## Pseudomonas aeruginosa oprC – Copper transport outer membrane porin OprC [G3XD89]

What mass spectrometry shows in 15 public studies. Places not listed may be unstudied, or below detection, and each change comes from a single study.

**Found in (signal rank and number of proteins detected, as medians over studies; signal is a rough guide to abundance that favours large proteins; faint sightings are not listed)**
cultured cells (Pseudomonas aeruginosa with Pseudomonas phage WCHPA-P1)  no. 95 of 3400 (1 study)
pellicle biofilm  no. 150 of 1800 (1 study)
intracellular in epithelial cells (Pseudomonas aeruginosa with Homo sapiens)  no. 390 of 4200 (1 study)
cultured cells  no. 730 of 2800 (12 studies, middle half 170 to 1000)
cultured cells (Pseudomonas aeruginosa with Pseudomonas phage phiKZ)  no. 1200 of 3300 (1 study)

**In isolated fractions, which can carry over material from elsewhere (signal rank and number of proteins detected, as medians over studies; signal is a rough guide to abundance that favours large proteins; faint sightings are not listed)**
cultured cells, membranes  no. 12 of 430 (1 study)
cultured cells, extracellular vesicles  no. 220 of 1500 (2 studies, 51 to 380)

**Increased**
hydrogen peroxide (2 h) vs untreated 2 h control, in Pseudomonas aeruginosa clinical isolate LESB58 grown in cation-adjusted Mueller-Hinton broth: 2.2× (n=4)
carbenicillin (4 h) vs untreated 4 h control, in Pseudomonas aeruginosa clinical isolate LESB58 grown in cation-adjusted Mueller-Hinton broth: 1.6× (n=4)
10 µM D3 vs DMSO, in Pseudomonas aeruginosa PAO1 cells: 1.5× (n=4)

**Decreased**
oxaborole-resistant mutant 5 vs wild type, in Pseudomonas aeruginosa cultured in LB medium to early stationary phase: 2.1× (n=4)
oxaborole-resistant mutant 7 vs wild type, in Pseudomonas aeruginosa cultured in LB medium to early stationary phase: 2.2× (n=4)
oxaborole-resistant mutant 10 vs wild type, in Pseudomonas aeruginosa cultured in LB medium to early stationary phase: 2.2× (n=4)
oxaborole-resistant mutant 11 vs wild type, in Pseudomonas aeruginosa cultured in LB medium to early stationary phase: 2.3× (n=4)
nutrient-replete growth vs 48 h nitrogen starvation, in Pseudomonas aeruginosa UCBPP-PA14 cells in MOPS minimal medium: 14× (n=4)